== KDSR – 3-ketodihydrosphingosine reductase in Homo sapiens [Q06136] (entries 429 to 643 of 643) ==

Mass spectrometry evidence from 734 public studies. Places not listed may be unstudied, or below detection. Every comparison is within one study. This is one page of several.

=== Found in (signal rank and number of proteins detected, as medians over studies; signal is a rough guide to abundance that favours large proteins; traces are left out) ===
HT-29 cells  rank 4200 of 8300 (4 studies, 3600 to 4800)
induced neurons  rank 4100 of 7600 (3 studies, 2600 to 4300)
NALM-6 cells  rank 4200 of 8100 (1 study)
TT cells  rank 4200 of 8100 (1 study)
LNCaP AI cells  rank 3900 of 6700 (1 study)
HAP1 cells  rank 4000 of 7100 (7 studies, 2600 to 4600)
SK-BR-3 cells  rank 3500 of 5600 (1 study)
BT-549 cells  rank 4000 of 7200 (2 studies, 3100 to 5000)
HEK293 Flp-In cells  rank 4400 of 8400 (1 study)
entorhinal cortex  rank 3300 of 4800 (1 study)
MDA-MB-231-LM2 cells  rank 3600 of 5600 (1 study)
cerebral cortex  rank 3600 of 5600 (3 studies, 2100 to 3600)
QBI-293 cells  rank 4000 of 7000 (1 study)
JJN-3 cells  rank 4400 of 8400 (1 study)
stem cell-derived cerebral organoids  rank 3600 of 5600 (1 study)
KG-1a cells  rank 3700 of 6000 (1 study)
MM6 cells  rank 3700 of 5900 (1 study)
UM-UC-3 cells  rank 3500 of 5200 (1 study)
SK-N-BE(2) cells  rank 4200 of 7600 (1 study)
Mono-Mac-6 cells  rank 3800 of 6000 (1 study)
EGI-1 cells  rank 3700 of 5800 (1 study)
HMC3 cells  rank 4400 of 8100 (2 studies, 4200 to 4600)
T47D cells  rank 3800 of 5900 (3 studies, 3300 to 4700)
HPAC cells  rank 3900 of 6100 (1 study)
bone marrow mesenchymal stem cells  rank 4200 of 7100 (1 study)
iPSC-derived astrocytes (Homo sapiens with JC polyomavirus)  rank 4300 of 7600 (1 study)
vertebra  rank 3700 of 5700 (1 study)
NCI-H292 cells  rank 3800 of 6000 (1 study)
HCT-15 cells  rank 3700 of 5400 (1 study)
renal proximal tubular epithelial cells  rank 4300 of 7500 (1 study)
renal proximal tubular epithelial cells (Homo sapiens with BK polyomavirus)  rank 4300 of 7500 (1 study)
hTERT RPE-1 cells  rank 4500 of 7800 (2 studies, 4200 to 4800)
SW1463 cells  rank 4700 of 8600 (1 study)
HFFF2 cells (Homo sapiens with Human betaherpesvirus 5)  rank 4200 of 6800 (1 study)
OPM-2 cells  rank 4600 of 8100 (1 study)
D283 Med cells  rank 5000 of 9600 (1 study)
K562 cells  rank 4400 of 7300 (11 studies, middle half 3500 to 4700)
MCF-7 cells  rank 4400 of 7400 (13 studies, middle half 2900 to 4700)
pleura  rank 3900 of 5500 (1 study)
colon organoids  rank 4500 of 7500 (1 study)
OCI-AML5 cells  rank 4000 of 5900 (1 study)
MOLM-13 cells  rank 4000 of 5800 (3 studies, 1100 to 5000)
A2780 cells  rank 4200 of 6300 (2 studies, 3300 to 5100)
embryonic stem cells  rank 4800 of 8100 (4 studies, 2900 to 5300)
UT-7 cells  rank 4000 of 5900 (1 study)
cardiac organoids  rank 4300 of 6600 (1 study)
T-ALL cells  rank 4600 of 7500 (1 study)
iPSC-derived neuronal cells  rank 4800 of 7600 (1 study)
NCI-H1568 cells  rank 4600 of 7200 (1 study)
SNU-423 cells  rank 4500 of 6600 (1 study)
Hep3B2.1-7 cells  rank 4500 of 6600 (1 study)
HFFF2 cells  rank 4600 of 6700 (1 study)
MCF7 and T47D cells  rank 4800 of 7400 (1 study)
mammary xenograft tumor (Homo sapiens with Mus musculus)  rank 5100 of 8100 (1 study)
OV81.2 cells  rank 4900 of 7200 (1 study)
LM2 cells  rank 4900 of 7400 (1 study)
RC-K8 cells  rank 5200 of 7800 (1 study)
LS1034 cells  rank 5300 of 7900 (1 study)
NCI-H929 cells  rank 5600 of 8500 (1 study)
OCI-Ly1 cells  rank 5400 of 7900 (1 study)
BT-20 cells  rank 5600 of 8100 (1 study)

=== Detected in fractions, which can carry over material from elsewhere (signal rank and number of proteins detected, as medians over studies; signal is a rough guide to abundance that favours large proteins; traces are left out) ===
Ewing sarcoma xenograft tumors, plasma membrane (Homo sapiens with Mus musculus)  rank 310 of 1800 (1 study)
lung, extracellular vesicles  rank 340 of 1800 (1 study)
HEK293T cells, REEP5-positive ER membrane vesicles  rank 500 of 3700 (1 study)
skin, amyloid fibril extract  rank 360 of 1900 (1 study)
IMR-90 cells, soluble fraction  rank 710 of 7100 (1 study)
ARPE-19 cells, late endosomes  rank 530 of 2400 (1 study)
HEK293T cells, SEC61b-positive ER membrane vesicles  rank 480 of 1700 (1 study)
N/TERT keratinocytes, cell surface  rank 670 of 2800 (1 study)
P493-6 cells, membranes  rank 730 of 2700 (1 study)
SHEP21N cells, membranes  rank 860 of 3200 (1 study)
retina, RIPA buffer extract  rank 1000 of 4600 (1 study)
ascites, extracellular vesicles  rank 840 of 2900 (1 study)
induced pluripotent stem cells, mitochondria-enriched membranes  rank 940 of 3300 (1 study)
HEK293 cells, mitochondria  rank 1400 of 7000 (2 studies, 1100 to 1700)
retinal pigment epithelium, mitochondria-enriched fraction  rank 1100 of 4100 (1 study)
metastatic melanoma tissue, extracellular vesicles  rank 1300 of 6000 (1 study)
neuroblastoma xenograft, plasma membrane  rank 1300 of 4400 (1 study)
MDA-MB-231 cells, membranes  rank 1300 of 4300 (1 study)
cerebral cortex, microvessels  rank 1700 of 6100 (1 study)
glioblastoma cells, mitochondria-associated membranes  rank 2000 of 7500 (1 study)

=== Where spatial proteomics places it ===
endoplasmic reticulum  MRC-5 cells, fibroblasts, U2OS cells, liver, HEK293 cells, SGBS adipocytes, THP-1 cells, iNeurons

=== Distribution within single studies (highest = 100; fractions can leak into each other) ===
bone cancer cell lines 100, thyroid cancer cells 70, biliary tract cancer cell lines 57, upper aerodigestive tract cancer cell lines 55, down to haematopoietic and lymphoid cancer cell lines 26
BT-549 cells 100, HCC70 cells 95, HCC1569 cells 87, HCC1954 cells 84, down to MCF7 cells 49
SUM149PT cells 100, HCC1143 cells 87, HCC38 cells 67, MDA-MB-157 cells 44, down to MCF7 cells 32
hepatocytes 100, hepatic stellate cells 53, Kupffer cells 41, liver sinusoidal endothelial cells 27
foreskin fibroblasts 100, embryoid bodies 70, embryonic stem cells 56
foreskin fibroblasts 100, embryoid bodies 60, embryonic stem cells 52
ME-1 cells 100, HL-60 cells 100, ML-2 cells 29, Kasumi-1 cells 28, down to SD-1 cells 5
MHH-CALL-2 cells 100, COG-LL-394h cells 99, NALM-16 cells 82, NALL-1 cells 72, down to MOLT-16 cells 29
SNU-387 cells 100, HepG2 cells 83, PH5CH hepatocytes 80, SNU-182 cells 72, down to HuH-1 cells 8
SK-MEL-147 cells 100, A431 cells 88, SK-MEL-2 cells 85, BLM cells 83, down to MCF7 cells 21
PANC-1 cells 100, AsPC-1 cells 58, Panc 10.05 cells 54, MIA PaCa-2 cells 50, down to SW1990 cells 13
PH5CH-LTm cells 100, PH5CM-LTb1 cells 64, SNU-387 cells 59, HepG2 cells 50, down to HuH-1 cells 5
NBL-S cells 100, NLF cells 53, SH-SY5Y cells 44
astrocytes 100, GIN8 cells 91, GIN31 cells 76, GIN28 cells 44
GIN31 cells membranes 100, GIN8 cells membranes 99, astrocytes membranes 74, GIN28 cells membranes 36
NOMO-1 cells 100, K562 cells 71, MOLM-16 cells 49
fractions of HEK293T cells: REEP5-positive ER membrane vesicles 100, microsomes 10, whole 4
fractions of HEK293T cells: SEC61b-positive ER membrane vesicles 100, microsomes 16, whole 9
fractions of MDA-MB-231 cells: motile vesicles 100, large extracellular vesicles 75, blebbisomes 64, small extracellular vesicles 18

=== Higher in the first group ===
human 1BR3-hTERT immortalized fibroblasts | 6 Gy irradiation (48 h) vs untreated, in PBRM1 knockout cells | 1.4x (n=2)
human A549 cells with doxycycline-induced expression of a V5-tagged protein | interferon alpha (500 U/mL, 16 h) vs untreated, in eGFP-expressing cells | quantified only in eGFP IFN (n=3)
human bone marrow-derived mesenchymal stromal cells expanded in culture | adipogenic differentiation (14 days) vs undifferentiated | 2.3x (n=5)
human CD4+ T cells infected in vitro with wild-type HIV-1 | tazemetostat vs DMSO, wild-type HIV-1 infection | 1.6x (n=6)
human cerebral organoids derived from stem cells | day 70 vs day 0 of differentiation | 1.3x (n=4)
human cerebral organoids derived from stem cells | day 120 vs day 0 of differentiation | 1.4x (n=4)
cortical neurons differentiated from human induced pluripotent stem cells vs neural progenitor cells differentiated from human induced pluripotent stem cells | neurons vs neural progenitor cells | 12x (n=6)
10-week cortical organoids differentiated from human induced pluripotent stem cells vs human induced pluripotent stem cells (UCLiOO017-A-1 line) | cortical organoids (IDMA medium) vs undifferentiated iPSCs | 2.6x (n=3)
10-week cortical organoids differentiated from human induced pluripotent stem cells vs human induced pluripotent stem cells (UCLiOO017-A-1 line) | cortical organoids (BrainPhys medium) vs undifferentiated iPSCs | 2.6x (n=3)
cultured human cells | covalent PIN1 inhibitor CL41 vs DMSO | 1.3x (n=2)
cultured human cells (FamC set) | Torin plus ATR inhibitor vs Torin alone | 1.7x (n=4)
cultured human cells (FamB set) | Torin plus ATR inhibitor vs Torin alone | 1.7x (n=4)
cultured human cells | STM METTL3 inhibitor vs DMSO | 1.3x (n=4)
human neocortex-derived neuroepithelial stem cell cultures | 30 days of differentiation vs undifferentiated stem cells | 2.1x (n=3)
human neocortex-derived neuroepithelial stem cell cultures | 60 days of differentiation vs undifferentiated stem cells | 3.3x (n=3)
human neocortex-derived neuroepithelial stem cell cultures | 90 days of differentiation vs undifferentiated stem cells | 2.7x (n=3)
human neocortex-derived neuroepithelial stem cell cultures | 120 days of differentiation vs undifferentiated stem cells | 2.9x (n=2)
frontal cortex tissue homogenates from human donors | cerebral amyloid angiopathy vs non-demented controls (Braak 0-3) | 1.5x (n=5)
human gingival fibroblasts cultured in vitro | HSV-1 infection 72 h vs 0 h | 1.5x (n=3)
human HCT116 colorectal cancer cells | BRG1 knockout after 8 months vs early time point | 1.5x (n=2)
human HEK293 cells | ATP5F1B knockout vs wild type | 1.9x (n=3)
human HEK293 wild-type cells | hypoxia (1% O2, 1 week) vs normoxia (21% O2) | 1.9x (n=3)
human HFF-1 foreskin fibroblasts | HCMV infection (48 h) vs mock, in ZAP knockout cells | 1.5x (n=4)
human HFF-1 foreskin fibroblasts | HCMV infection (72 h) vs mock, in ZAP knockout cells | 1.7x (n=4)
human HMC3 microglial cells | narciclasine (24 h) vs DMSO | 1.9x (n=3)
human HMC3 microglial cells | Torin2 (24 h) vs DMSO | 1.9x (n=3)
human HT29 colorectal cancer cells | PHD2 and GSTP1 double knockout vs control | 1.8x (n=3)
H9 human embryonic stem cells differentiating into induced neurons by NGN2 induction | day 12 vs day 0 of neuronal differentiation | 1.4x (n=2)
human H9 embryonic stem cell-derived induced neurons at day 20 of differentiation | ATG12 knockout vs wild type | 1.3x (n=4)
human iPSC-derived cells carrying doxycycline-inducible NGN2, cultured feeder-free | day 14 of neuronal induction vs undifferentiated iPSCs | 1.6x (n=3)
human iPSC-derived cardiomyocytes | day 60 vs day 5 of maturation, cTnC D65A mutant | quantified only in D65A day 60 flat (n=3)
human induced pluripotent stem cells differentiated into keratinocytes in culture | day 17 of differentiation vs day 0 | 1.5x (n=5)
human Ff-I01 iPSCs differentiated into hepatocyte-like cells in 2D culture | day 4 of differentiation vs day 0 iPSCs | 1.6x (n=2)
human Ff-I01 iPSCs differentiated into hepatocyte-like cells in 2D culture | day 7 of differentiation vs day 0 iPSCs | 2.3x (n=3)
human Ff-I01 iPSCs differentiated into hepatocyte-like cells in 2D culture | day 9 of differentiation vs day 0 iPSCs | 2.3x (n=3)
human Ff-I01 iPSCs differentiated into hepatocyte-like cells in 2D culture | day 11 of differentiation vs day 0 iPSCs | 2.5x (n=3); this study has 3 more such comparisons
human JMSU1 bladder cancer cells | erdafitinib-resistant vs parental | 1.6x (n=3)
human K562 chronic myeloid leukemia cells and their imatinib-resistant derivative ImR | imatinib-resistant ImR vs parental K562, both drug-free | 1.6x (n=4)
human LNCaP cells | compound T (48 h) vs DMSO | 1.8x (n=3)
human LUHMES cells differentiated towards neurons in culture | day 15 of differentiation vs day 0, wild type | 2.7x (n=3)
membrane proteins from human lung adenocarcinoma cell lines | CL1-5 cell line vs CL1-0 cell line | 6.4x (n=3)
human mesenchymal stem cells during induced adipogenic differentiation | day 2 vs day 0 of adipogenic induction, no inhibitor | 2.7x (n=3)
human NCI-H1944 lung adenocarcinoma cells | IFN-γ (24 h) vs no IFN-γ, both with negative control siRNA | 1.3x (n=3)
human NCI-H1944 lung adenocarcinoma cells | IFN-γ (48 h) vs no IFN-γ, both with negative control siRNA | 1.5x (n=3)
human NCI-H1944 lung adenocarcinoma cells | IFN-γ (48 h) vs no IFN-γ, both with PTP4A1 siRNA | 1.3x (n=3)
human NCI-H2030 lung cancer cells | CDS2 knockout vs control sgRNA | 2x (n=4)
human OMM2.5 uveal melanoma cells expressing Cas9 with a doxycycline-inducible CDS2 sgRNA | doxycycline-induced CDS2 knockout vs DMSO vehicle | 1.9x (n=3)
pancreatic cells differentiated in vitro from human embryonic stem cell line HUES8 | day 59 duct-like organoids vs day 13 pancreatic progenitors | 1.6x (n=3)
human PaTu-8902 pancreatic cancer cells | 500 nM brequinar (7 days) vs DMSO | 1.7x (n=3)
human PaTu-8902 pancreatic cancer cells | 5 uM brequinar (7 days) vs DMSO | 2.2x (n=3)
human ReNcell neural stem cells differentiated into neurons | day 8 vs day 0 of neuronal induction, 2D culture | 1.4x (n=2)
human ReNcell neural stem cells differentiated into neurons | day 18 vs day 0 of neuronal induction, 2D culture | 1.7x (n=2)
human ReNcell neural stem cells differentiated into neurons | day 18 vs day 0 of neuronal induction, 3D culture | 1.9x (n=2)
right ventricular myocardium of human hearts | HFrEF with right ventricular dysfunction vs non-failing donor hearts | 1.5x (n=10)
human SH-SY5Y neuroblastoma cells | retinoic acid in 10% FBS for 6 days vs undifferentiated | 3x (n=3)
human SH-SY5Y neuroblastoma cells | retinoic acid then retinoic acid plus TPA in 10% FBS for 6 days vs undifferentiated | 2.9x (n=3)
human SH-SY5Y neuroblastoma cells | differentiation for 10 days vs undifferentiated, wild type | 2.5x (n=3)
human SK-MEL-2 melanoma cells | CDS2 knockout vs control sgRNA | 2x (n=4)
human SK-N-BE2 neuroblastoma cells expressing Cas9 | MPP8 knockout vs non-targeting control | quantified only in MPP8 knockout (n=3)
human SU-DHL-6 diffuse large B cell lymphoma cells | DOT1L inhibitor plus EZH2 inhibitor vs DMSO | 1.7x (n=4)
laser-microdissected grey matter of temporal cortex from human post-mortem brain | semantic dementia vs non-demented controls | 1.6x (n=22)
undifferentiated human THP-1 monocytic cells | 20 nm ammonium gold nanoparticles (15 µg/mL, 24 h) vs untreated | 1.7x (n=3)
PMA-differentiated human THP-1 macrophages stimulated with LPS and IFNγ for 3 h | 2-bromopalmitate vs DMSO vehicle | 1.8x (n=3)
PMA-differentiated human THP-1 macrophages vs human THP-1 cells | PMA-differentiated M0 macrophages vs undifferentiated THP-1 monocytes | 1.8x (n=3)
human U1 promonocytic cells latently infected with HIV-1 | DON vs untreated | 1.4x (n=3)
human U1 promonocytic cells latently infected with HIV-1 | DON plus prostratin vs untreated | 1.5x (n=3)
human U937 promonocytic cells | DON vs untreated | 1.3x (n=3)
human U937 promonocytic cells | DON plus prostratin vs untreated | 1.4x (n=3)

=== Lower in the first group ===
human BT-549 breast cancer cells vs human MCF-10A breast epithelial cells | BT-549 triple-negative breast cancer cells vs non-tumorigenic MCF-10A cells | 4.9x (n=9)
laser-microdissected epithelial cells from human fallopian tube lesions and high-grade serous carcinoma | invasive carcinoma vs FOXJ1-negative epithelium | 1.6x (n=6)
human HT-29 colorectal adenocarcinoma cells | 25 µM mitragynine (24 h) vs DMSO vehicle | 1.8x (n=5)
human HT-29 colorectal adenocarcinoma cells | 50 µM mitragynine (24 h) vs DMSO vehicle | 2.1x (n=5)
human induced pluripotent stem cells 201B7 vs human dermal fibroblasts HDF1388 in culture | iPSC 201B7 vs parental dermal fibroblasts | 1.8x (n=3)
laser-microdissected inner epidermis (excluding stratum corneum) of human skin biopsies | lesional psoriasis skin vs healthy control skin | 1.5x (n=8)
human jejunal enteroids derived from adult stem cells | basal-out suspension culture vs Matrigel culture, both in differentiation medium for 6 days | 2x (n=4)
human jejunal enteroids derived from adult stem cells | apical-out suspension culture vs Matrigel culture, both in differentiation medium for 6 days | 1.8x (n=4)
liver tissue from patients with hepatocellular carcinoma | hepatocellular carcinoma tumor vs adjacent non-tumor tissue | 2x (n=124)
human MCF7 breast cancer cells | long-term estrogen-deprived (LTED) vs parental, both serum-starved and unstimulated | 1.6x (n=3)
human MDA-MB-231 breast cancer cells vs human MCF-10A breast epithelial cells | MDA-MB-231 triple-negative breast cancer cells vs non-tumorigenic MCF-10A cells | 8.1x (n=9)
human MHH-ES-1 Ewing sarcoma cells with doxycycline-inducible EWSR1-FLI1 shRNA | doxycycline-induced EWSR1-FLI1 knockdown vs untreated | 1.9x (n=3)
human RD-ES Ewing sarcoma cells with doxycycline-inducible EWSR1-FLI1 shRNA | doxycycline-induced EWSR1-FLI1 knockdown vs untreated | 1.8x (n=3)

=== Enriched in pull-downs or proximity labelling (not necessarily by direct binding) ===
avidin pull-downs of the soluble fraction from human A549 cells | ILS-1 probe with UV crosslinking vs DMSO | 5.5x (n=6)
neutravidin pull-downs of clicked probe-labeled proteins from human epithelial cancer cells | x-alk-IAA probe with UV vs DMSO vehicle | quantified only in x-alk-IAA UV (n=4)
neutravidin pull-downs of clicked probe-labeled proteins from human epithelial cancer cells | x-alk-IAA probe with UV vs without UV | quantified only in x-alk-IAA UV (n=4)
neutravidin pull-downs of clicked probe-labeled proteins from human epithelial cancer cells | x-alk-TA probe with UV vs without UV | quantified only in x-alk-TA UV (n=4)
Strep-Tactin pull-downs from human HEK293 Jump-In cells expressing Strep-HA tagged bait | SLC6A8 wild-type pull-down vs GFP alone | quantified only in SLC6A8 WT (n=2)
streptavidin pull-downs of biotinylated proteins from human HEK293T cells transiently expressing APEX2 fusion proteins | GPER1-APEX2 proximity labelling vs APEX2-NES control | 2.6x (n=3)
streptavidin pull-downs of biotinylated proteins from human HEK293T cells transiently expressing APEX2 fusion proteins | GPER1-APEX2 with estradiol vs APEX2-NES control | 4.2x (n=3)
anti-FLAG pull-downs from human HEK293T cells co-expressing FICD and PLD3 | FICD-FLAG pull-down vs untagged FICD control | 2.6x (n=3)
human HEK293T cells expressing EMC3-mScarlet epitope-tag constructs | ER-tag anti-HA IP vs control-tag IP | quantified only in ER IP (n=3)
streptavidin pull-downs from human cells with doxycycline-induced NRAS Q61R expression after 14 days of senescence induction | 673A-Ald probe pull-down vs DMSO no-probe control | 2.8x (n=4)
streptavidin-enriched proteins from human SJSA-1 cells photo-crosslinked with clickable probes | probe 1 vs Navtemadlin alone without probe | quantified only in Probe 1 (n=4)
streptavidin-enriched proteins from human SJSA-1 cells photo-crosslinked with clickable probes | probe 2 vs Navtemadlin alone without probe | quantified only in Probe 2 (n=4)
biotin-azide Neutravidin pull-downs of photo-crosslinked probe-labelled proteins from human SJSA-1 cells | OB-b3 probe (1 µM) vs null probe (20 µM) | quantified only in OB-b3 probe (n=4)
biotin-azide Neutravidin pull-downs of photo-crosslinked probe-labelled proteins from human SJSA-1 cells | OP-1 probe (10 µM) vs null probe (20 µM) | quantified only in OP-1 probe (n=4)
biotin-azide Neutravidin pull-downs of photo-crosslinked probe-labelled proteins from human SJSA-1 cells | PP-2 probe (5 µM) vs null probe (20 µM) | quantified only in PP-2 probe (n=4)
biotin-neutravidin enrichments of photo-crosslinked, clicked proteins from human SJSA-1 osteosarcoma cells | probe PP-2 vs parent compound without probe | quantified only in probe (n=4)
anti-Cav-1 pull-downs from human XG-21 myeloma cells vs anti-IgG isotype control pull-downs from human XG-21 myeloma cells | Cav-1 pull-down vs IgG isotype control pull-down | 33x (n=5)

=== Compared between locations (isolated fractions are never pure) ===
extracellular vesicles isolated by density gradient from postmortem brain tissue of individuals with Alzheimer's disease | density fraction 4 (endo-lysosomal-enriched EVs) vs fraction 1 (plasma membrane-enriched EVs) | 2.3x higher (n=8)
extracellular vesicles isolated by density gradient from postmortem brain tissue of individuals with Alzheimer's disease | density fraction 7 (mitochondria-enriched EVs) vs fraction 4 (endo-lysosomal-enriched EVs) | 1.9x higher (n=8)
extracellular vesicles isolated by density gradient from postmortem brain tissue of individuals with Alzheimer's disease | density fraction 8 vs fraction 1 | 3.5x higher (n=5)
Homo sapiens CD4+ T cells | membrane/organelle fraction vs cytosol, resting cells | 6.9x higher (n=3)
cortical brain tissue of healthy adult humans | isolated cerebral vessels vs bulk cortical tissue | 7.1x higher (n=4)
FACS-sorted cells from human cerebral organoids carrying a DCX-YFP reporter | DCX-YFP positive vs negative cells, time point 2 | 23x higher (n=3)
Homo sapiens | cultured fibroblasts vs cultured keratinocytes | 2.2x lower (n=5)
Homo sapiens | fibroblasts vs iPSCs | 1.4x higher (n=3)
Homo sapiens | foreskin fibroblasts vs H9 embryonic stem cells | 1.8x higher (n=3)
Homo sapiens | foreskin fibroblasts vs HS980 embryonic stem cells | 1.9x higher (n=3)
Homo sapiens foreskin fibroblasts | nuclear vs cytoplasmic fraction, mock-infected | 5.7x lower (n=3)
human HEK293T cells expressing cleavable epitope-tagged REEP5 | microsomes vs cell lysate | 2.4x higher (n=3)
human HEK293T cells expressing cleavable epitope-tagged SEC61b | microsomes vs cell lysate | 1.8x higher (n=3)
Homo sapiens | liver sinusoidal endothelial cells vs hepatocytes | 3.7x lower (n=3)
extracellular vesicles from human MDA-MB-231 breast cancer cells | MoVes vs small EVs | 5.7x higher (n=3)
Homo sapiens | stroma vs tumor epithelium | 1.6x higher (n=15)